## Desmoglein 1 (DSG1), Equus caballus

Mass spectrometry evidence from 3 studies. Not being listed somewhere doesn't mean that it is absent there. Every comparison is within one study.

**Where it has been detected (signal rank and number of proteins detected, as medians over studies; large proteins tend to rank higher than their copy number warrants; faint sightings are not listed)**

- myofibroblasts; #2000 of 3200 (1 study)
- articular cartilage; #2000 of 3000 (1 study)
- deep digital flexor tendon; #2700 of 3900 (1 study)